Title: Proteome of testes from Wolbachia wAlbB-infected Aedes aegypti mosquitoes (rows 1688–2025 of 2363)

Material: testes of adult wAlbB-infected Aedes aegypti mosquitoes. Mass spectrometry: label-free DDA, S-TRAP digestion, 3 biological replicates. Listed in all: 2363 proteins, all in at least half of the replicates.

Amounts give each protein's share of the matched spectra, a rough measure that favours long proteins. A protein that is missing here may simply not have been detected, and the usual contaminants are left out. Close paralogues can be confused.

gene	protein_name	abundance (ppm)	detected_in
5571282	Uncharacterized protein	130	3/3
23687567	Uncharacterized protein	130	3/3
5564530	Solute carrier family 12 member 9	130	3/3
110677631	Uncharacterized protein	130	3/3
5567709	Ras-related protein Rab-3	120	2/3
5565312	Dynein axonemal assembly factor 11-like CS domain-containing protein	120	2/3
A0A6E8P890	Uncharacterized protein	120	3/3
5566520	Uncharacterized protein	120	3/3
5577060	GB1/RHD3-type G domain-containing protein	120	3/3
5577061	E2 ubiquitin-conjugating enzyme	120	3/3
5565270	SCF ubiquitin ligase Rbx1 component	120	3/3
5566612	Lissencephaly-1 homolog	120	3/3
AAEL000770	Lissencephaly-1 homolog	120	3/3
110676862	Uncharacterized protein	120	3/3
23687783	DNA-directed RNA polymerase subunit	120	3/3
5579488	glucose-6-phosphate 1-epimerase	120	3/3
5568319	AIMP2 thioredoxin-like domain-containing protein	120	3/3
5568318	Uncharacterized protein	120	3/3
5568308	N-terminal amino-acid N(alpha)-acetyltransferase NatA	120	3/3
5574331	mannose-6-phosphate isomerase	120	3/3
5574096	Purine nucleoside phosphorylase	120	3/3
110680525	Membrane trafficking protein emp24/gp25/p24 family member	120	3/3
GSTe2	glutathione transferase	120	3/3
5571542	Uncharacterized protein	120	3/3
5567262	D-2-hydroxyglutarate dehydrogenase, mitochondrial	120	3/3
5567286	NADH dehydrogenase [ubiquinone] 1 subunit C2	120	3/3
5567139	Uncharacterized protein	120	3/3
5579236	PIH1D1/2/3 CS-like domain-containing protein	120	3/3
5563871	Uncharacterized protein	120	3/3
110680427	Uncharacterized protein	110	3/3
5578654	Uncharacterized protein	110	3/3
5570838	Cytokine-like nuclear factor N-PAC	110	3/3
5578151	Transcription elongation factor SPT5	110	3/3
5564141	MD-2-related lipid-recognition domain-containing protein	110	3/3
A0A6E8PLD9	TIL domain-containing protein	110	3/3
5571609	Hypothetical conserved protein	110	3/3
5565657	Uncharacterized protein	110	3/3
5573669	Cilia- and flagella-associated protein 20	110	2/3
110678977	DUF4485 domain-containing protein	110	2/3
110680307	DUF4485 domain-containing protein	110	2/3
5579337	Uncharacterized protein	110	2/3
5577342	RING-type E3 ubiquitin transferase	110	3/3
5570163	Long-chain-fatty-acid--CoA ligase	110	3/3
110678486	Uncharacterized protein	110	3/3
5564707	Uncharacterized protein	110	3/3
5563695	EGF-like domain-containing protein	110	3/3
5569508	Ciliogenesis-associated TTC17-interacting protein N-terminal domain-containing protein	110	3/3
5570994	very-long-chain enoyl-CoA reductase	110	3/3
5564842	Rho-GAP domain-containing protein	110	3/3
5577908	CRAL-TRIO domain-containing protein	110	3/3
5564048	Uncharacterized protein	110	3/3
5578806	Uncharacterized protein	110	3/3
5573266	Protein RER1	110	3/3
5564717	EF-hand domain-containing protein	110	3/3
5572024	Peptidase M3A/M3B catalytic domain-containing protein	110	3/3
5571539	Uncharacterized protein	110	3/3
mael	Protein maelstrom homolog	110	3/3
5567162	DnaJ domain containing protein	110	3/3
5577278	Chromodomain-helicase-DNA-binding protein Mi-2 homolog	110	3/3
23687624	Transmembrane 9 superfamily member	110	3/3
S6K	Ribosomal protein S6 kinase	110	3/3
5577361	Bacterial surface antigen (D15) domain-containing protein	110	3/3
5569183	EF-hand domain-containing protein	110	3/3
5571242	Uncharacterized protein	110	3/3
5573536	Uncharacterized protein	110	3/3
5578520	RRM domain-containing protein	110	3/3
23687722	Uncharacterized protein	110	3/3
5575873	Caspase	110	3/3
5571605	Adenosine deaminase domain-containing protein	110	3/3
SDR-1	Farnesol dehydrogenase	110	3/3
5571067	CAAX prenyl protease	110	2/3
5565741	Inositol-1-monophosphatase	110	2/3
5564957	dipeptidase E	110	3/3
5573002	Ribosome biogenesis protein BRX1 homolog	110	3/3
110676235	Nebulin repeat protein	110	3/3
5571238	Cytokine-like nuclear factor N-PAC	110	3/3
5568708	NADH dehydrogenase [ubiquinone] 1 beta subcomplex subunit 3	110	3/3
5569074	NADH dehydrogenase [ubiquinone] iron-sulfur protein 6, mitochondrial	110	3/3
5573679	Uncharacterized protein	110	2/3
5571075	Uncharacterized protein	110	3/3
5564314	Uncharacterized protein	110	3/3
5569637	Uncharacterized protein	110	2/3
110681103	Phospholipid/glycerol acyltransferase domain-containing protein	110	2/3
5575925	Uncharacterized protein	110	3/3
5579023	tRNA (cytosine(34)-C(5))-methyltransferase	110	2/3
5579271	trypsin	110	2/3
5566799	Uncharacterized protein	100	3/3
5573031	Uncharacterized protein	100	2/3
5565148	PX domain-containing protein	100	3/3
5575971	Uncharacterized protein	100	2/3
5569181	Translocon-associated protein subunit gamma	100	3/3
5563935	UDP-glucuronosyltransferase	100	3/3
5564856	J domain-containing protein	100	3/3
5571875	Formin-like protein	100	3/3
5565380	Dynein regulatory complex subunit 3	100	3/3
5570528	Hydroxysteroid dehydrogenase-like protein 2	100	3/3
5575717	Large ribosomal subunit protein mL45	100	3/3
5576019	Uncharacterized protein	100	3/3
5567889	Uncharacterized protein	100	3/3
5571428	Putative rna-binding protein 26	100	3/3
5577888	Tetraspanin	100	3/3
5568302	DUF4780 domain-containing protein	100	3/3
5574790	Uncharacterized protein	100	3/3
5570147	Mitochondrial import inner membrane translocase subunit	100	2/3
110681299	Gamma-glutamyltransferase	100	2/3
5564874	Sulfatase N-terminal domain-containing protein	100	3/3
110675196	Uncharacterized protein	100	3/3
5569868	Citrate transporter-like domain-containing protein	100	3/3
5576696	mitogen-activated protein kinase kinase	100	3/3
5568242	3-hydroxyisobutyrate dehydrogenase-like NAD-binding domain-containing protein	100	3/3
5564797	Uncharacterized protein	100	3/3
5567039	Uncharacterized protein	100	3/3
5571484	U2A'/phosphoprotein 32 family A C-terminal domain-containing protein	100	3/3
5578833	NADH dehydrogenase [ubiquinone] 1 alpha subcomplex subunit 11	100	3/3
5564228	Iron-binding zinc finger CDGSH type domain-containing protein	100	3/3
5572532	Na+/dicarboxylate na+/tricarboxylate and phosphate transporter	100	3/3
5567335	Major facilitator superfamily domain-containing protein 1	100	3/3
5569655	LsmAD domain-containing protein	100	3/3
5565449	alpha-glucosidase	100	3/3
5571381	glutathione transferase	100	3/3
5572931	Uncharacterized protein	100	3/3
5566525	CTP synthase	100	3/3
5575290	mRNA-capping enzyme	100	3/3
5563577	Uncharacterized protein	100	3/3
5574429	NADH dehydrogenase [ubiquinone] 1 alpha subcomplex subunit 7	100	3/3
5575752	Uncharacterized protein	100	3/3
5575162	Enoyl reductase (ER) domain-containing protein	100	3/3
5573249	Serine/arginine-rich splicing factor 2	100	3/3
5573184	Uncharacterized protein	100	3/3
5572056	THO complex subunit 2	100	3/3
110679094	Uncharacterized protein	100	3/3
5564550	TRASH domain-containing protein	100	3/3
5580280	Uncharacterized protein	100	3/3
5568113	Uncharacterized protein	100	3/3
5575143	Glycine cleavage system H protein	100	3/3
5565447	DNA-directed RNA polymerases I, II, and III subunit RPABC3	100	3/3
5577258	Metallo-beta-lactamase domain-containing protein	100	3/3
5576199	Uncharacterized protein	100	3/3
5568054	Uncharacterized protein	100	3/3
5570234	Rheb	100	3/3
5567988	Phosphorylase b kinase regulatory subunit	100	3/3
5575432	Probable methylthioribulose-1-phosphate dehydratase	100	3/3
5569118	Protein-serine/threonine kinase	100	3/3
110676973	Cytokine-like nuclear factor N-PAC	100	3/3
23687831	Cytokine-like nuclear factor N-PAC	100	3/3
5564054	Uncharacterized protein	100	2/3
110678767	Uncharacterized protein	100	3/3
5576629	Putative rgs-gaip	100	3/3
23687938	E2 ubiquitin-conjugating enzyme	100	3/3
110675521	Replication factor C subunit 2	100	3/3
5574943	Protein mago nashi	100	3/3
5570836	GDP-L-fucose synthase	100	3/3
5577768	Serine/threonine-protein phosphatase	100	3/3
5565195	Mitochondrial coenzyme A transporter SLC25A42	100	3/3
5569564	Chloride intracellular channel 6-like protein	99	2/3
5567933	Serine protease HTRA2, mitochondrial	99	3/3
5575133	Uncharacterized protein	99	2/3
5567883	Sulfotransferase domain-containing protein	99	2/3
5565624	40S ribosomal protein S24	99	2/3
5577899	Uncharacterized protein	93	2/3
5576467	Uncharacterized protein	92	2/3
5563914	Enoyl-[acyl-carrier-protein] reductase, mitochondrial	91	3/3
5567097	Nucleoside phosphorylase domain-containing protein	91	3/3
5574001	RING-type E3 ubiquitin transferase	91	3/3
5564962	NADH dehydrogenase [ubiquinone] 1 alpha subcomplex subunit 8	91	3/3
5570787	glutaminase	91	2/3
5570839	Uncharacterized protein	91	2/3
5575632	Ribosomal RNA-processing protein 12-like conserved domain-containing protein	91	3/3
5564541	Uncharacterized protein	91	3/3
5564994	Small ribosomal subunit protein uS7m	90	3/3
5564278	2Fe-2S ferredoxin-type domain-containing protein	90	2/3
5573927	Fatty acid synthase	90	2/3
5572448	Nucleotide exchange factor Fes1 domain-containing protein	90	2/3
5567465	ER membrane protein complex subunit 4	90	2/3
5579885	S-formylglutathione hydrolase	90	2/3
5576917	N-acetyltransferase domain-containing protein	90	2/3
5575390	Uncharacterized protein	90	2/3
5576390	Calx-beta domain-containing protein	90	2/3
5577671	Thymidylate synthase	90	3/3
5570336	Small nuclear ribonucleoprotein Sm D1	90	3/3
5575065	Uncharacterized protein	90	3/3
5576279	Dehydrogenase/reductase SDR family protein 7-like	90	3/3
5569925	NADP-retinol dehydrogenase	90	3/3
5564793	Uncharacterized protein	90	3/3
5566585	GCS light chain	90	3/3
110678326	t-SNARE coiled-coil homology domain-containing protein	90	3/3
110680545	Histone H2A C-terminal domain-containing protein	90	3/3
5570245	Serine/threonine protein phosphatase 2A regulatory subunit	90	3/3
5574955	HECT-type E3 ubiquitin transferase	90	3/3
5568418	Defective in cullin neddylation protein	90	3/3
5567646	Purple acid phosphatase	90	3/3
5577462	Triokinase/FMN cyclase	90	3/3
5578822	Uncharacterized protein	90	3/3
5564364	Protein farnesyltransferase/geranylgeranyltransferase type-1 subunit alpha	90	3/3
110675782	Uncharacterized protein	90	3/3
5580192	DNA topoisomerase I	90	3/3
5572627	Uncharacterized protein	90	3/3
5571928	Mitochondrial 28s ribosomal protein s27	90	3/3
5575374	DNA mismatch repair protein	89	3/3
5577049	Membrane coat complex retromer subunit vps26	89	3/3
5576401	Nucleoporin Nup133/Nup155-like N-terminal domain-containing protein	89	3/3
5570230	Ketoreductase domain-containing protein	89	3/3
5570232	Ketoreductase domain-containing protein	89	3/3
5575411	Upf1 domain-containing protein	89	3/3
5577287	Dystroglycan 1	89	3/3
110679834	Ketoreductase domain-containing protein	89	3/3
5569484	Uncharacterized protein	89	3/3
5578620	TOG domain-containing protein	89	3/3
5563589	Secretory carrier-associated membrane protein	89	3/3
5566139	Uncharacterized protein	89	3/3
5572907	Uncharacterized protein	89	3/3
5570171	Uncharacterized protein	89	3/3
5572309	Uncharacterized protein	89	3/3
5568313	Gem-associated protein 2	89	3/3
5571305	Uncharacterized protein	89	3/3
5572847	Signal recognition particle subunit SRP68	89	2/3
5575934	Uncharacterized protein	89	2/3
CPA-II	Carboxypeptidase A	89	3/3
5575758	Kinesin-like protein	89	3/3
5575830	Uncharacterized protein	89	3/3
5564296	lactoylglutathione lyase	89	3/3
5566861	Golgin subfamily A conserved domain-containing protein	89	3/3
5574775	RRM domain-containing protein	89	3/3
110679193	Cytokine-like nuclear factor N-PAC	89	3/3
5568719	Uncharacterized protein	89	3/3
5578271	Pyridoxal phosphate homeostasis protein	89	3/3
Q1HRV4	Translation machinery-associated protein 7 homolog	89	3/3
5574614	Innexin	89	3/3
5579227	Thioredoxin domain-containing protein 17	89	3/3
5572383	NTF2-related export protein	89	3/3
5568498	acetyl-CoA C-acetyltransferase	89	3/3
5563890	Uncharacterized protein	89	3/3
110674796	Large ribosomal subunit protein bL32m	89	3/3
5574740	Uncharacterized protein	89	3/3
110679001	THAP4-like heme-binding beta-barrel domain-containing protein	89	3/3
5573874	EF-hand domain-containing protein	88	3/3
5569995	FAD dependent oxidoreductase domain-containing protein	88	3/3
5576364	GPR158/179 extracellular domain-containing protein	88	3/3
5575777	MIR domain-containing protein	88	3/3
5573556	NadR/Ttd14 AAA domain-containing protein	88	3/3
110674492	Nucleoside diphosphate kinase-like domain-containing protein	88	3/3
AAEL011830	Probable methylthioribulose-1-phosphate dehydratase	88	3/3
110681130	Low molecular weight phosphotyrosine protein phosphatase	88	3/3
5563667	AAA+ ATPase domain-containing protein	88	3/3
5567260	Complex 1 LYR protein domain-containing protein	88	3/3
5572227	Uncharacterized protein	88	3/3
5577403	Low molecular weight phosphotyrosine protein phosphatase	88	3/3
5576800	Aminopeptidase	88	2/3
AAEL010772	Dynein axonemal assembly factor 1 homolog	88	2/3
110678069	glutathione transferase	88	3/3
5566613	SMP-30/Gluconolactonase/LRE-like region domain-containing protein	88	3/3
5570428	cGMP-dependent protein kinase N-terminal coiled-coil domain-containing protein	88	3/3
5568301	Exonuclease nef-sp	88	3/3
5578010	Fumarylacetoacetase-like C-terminal domain-containing protein	88	3/3
23687533	H/ACA ribonucleoprotein complex subunit	88	3/3
5567902	Probable Ufm1-specific protease 2	88	3/3
5565617	Strictosidine synthase conserved region domain-containing protein	88	2/3
5575670	Transport and Golgi organization protein 1	88	2/3
110674119	Cytochrome P450	88	2/3
5576344	Uncharacterized protein	88	2/3
5576961	Dynein axonemal assembly factor 10	88	2/3
5563688	Amine oxidase	88	3/3
5569456	Dynein regulatory complex subunit 7	88	3/3
5566526	AAA ATPase	88	3/3
5580056	Dolichyl-diphosphooligosaccharide--protein glycosyltransferase 48 kDa subunit	88	3/3
5570581	Phosphatidylserine synthase	87	3/3
5563971	CHK kinase-like domain-containing protein	87	2/3
5565716	Uncharacterized protein	87	2/3
5567979	Transporter	87	2/3
5575012	PPM-type phosphatase domain-containing protein	87	2/3
5567255	Uncharacterized protein	87	2/3
AAEL006115	Eukaryotic translation initiation factor 3 subunit K	87	2/3
5572311	Uncharacterized protein	86	2/3
5564654	Stabilizer of axonemal microtubules 1	86	2/3
5564925	S-adenosylmethionine synthase	86	2/3
5577240	DNA helicase	80	2/3
5572081	Enoyl-CoA hydratase, mitochondrial	79	2/3
23687880	Angiotensin-converting enzyme	79	2/3
5574569	Uncharacterized protein	79	3/3
5573487	Uncharacterized protein	78	2/3
AAEL003512	Aquaporin AQPAe.a	78	2/3
5568095	Uncharacterized protein	78	2/3
5568156	E3 ubiquitin-protein ligase listerin	78	2/3
5566937	Nondiscriminating glutamyl-tRNA synthetase EARS2, mitochondrial	78	2/3
110681451	Serine/threonine-protein phosphatase 2A activator	78	2/3
5577089	Uncharacterized protein	78	2/3
110677119	Uncharacterized protein	78	3/3
110676861	Collagen IV NC1 domain-containing protein	78	3/3
5576220	inositol-3-phosphate synthase	78	3/3
5566570	Uncharacterized protein	78	3/3
5570855	Uncharacterized protein	78	3/3
110675647	Uncharacterized protein	78	3/3
110679324	Uncharacterized protein	78	3/3
5578370	E3 UFM1-protein ligase 1 homolog	78	3/3
5573389	Uncharacterized protein	78	3/3
AAEL003536	E3 UFM1-protein ligase 1 homolog	78	3/3
5567828	Uncharacterized protein	78	3/3
5563997	Aquaporin	77	2/3
5578550	Putative nuclear transport regulator	77	2/3
110677247	KIF-binding protein	77	2/3
5570794	Tubulin polymerization-promoting protein homolog	77	2/3
5564845	Geranylgeranyl transferase type-2 subunit alpha	77	3/3
5579893	Nucleoporin nup58	77	3/3
5573065	Uncharacterized protein	77	3/3
5565795	Serpin domain-containing protein	77	3/3
mt:ND1	NADH-ubiquinone oxidoreductase chain 1	77	3/3
5564380	Uncharacterized protein	77	3/3
5567829	Tubulin--tyrosine ligase-like protein 12 SET-like domain-containing protein	77	3/3
5576906	Uncharacterized protein	77	3/3
5567757	cyclic pyranopterin monophosphate synthase	77	3/3
5568263	Exportin-4	77	3/3
5566888	J domain-containing protein	77	3/3
5567908	Ribose-phosphate pyrophosphokinase N-terminal domain-containing protein	77	3/3
5576010	Thioredoxin domain-containing protein 17	77	2/3
5565494	Uncharacterized protein	77	2/3
110680668	Uncharacterized protein	77	2/3
5566332	Ig-like domain-containing protein	77	2/3
5571540	Uncharacterized protein	77	2/3
5563635	ABC1 atypical kinase-like domain-containing protein	77	2/3
5576551	Uncharacterized protein	77	3/3
5575471	Uncharacterized protein	77	3/3
5575211	Medium-chain acyl-CoA ligase ACSF2, mitochondrial	77	3/3
5577349	Large ribosomal subunit protein P1	77	3/3
5568707	Uncharacterized protein	77	3/3
AAEL006251	Ubiquitin-fold modifier 1	77	3/3
5578249	Large ribosomal subunit protein P1	77	3/3
5570664	Uncharacterized protein	77	3/3
110678133	Acidic ribosomal protein P1	77	3/3
5565108	Histone deacetylase	77	3/3
5565480	DNA mismatch repair proteins mutS family domain-containing protein	77	3/3
5571894	Bifunctional lysine-specific demethylase and histidyl-hydroxylase	77	3/3
5570204	RRM domain-containing protein	76	3/3
5575271	Enoyl-CoA hydratase domain-containing protein 3, mitochondrial	76	3/3
5574391	Uncharacterized protein	76	3/3
5577191	Signal recognition particle 54 kDa protein	76	3/3
110680398	phosphatidylinositol-3,4-bisphosphate 4-phosphatase	76	3/3
5572787	phosphatidylinositol-3,4-bisphosphate 4-phosphatase	76	3/3
5568646	Uncharacterized protein	76	3/3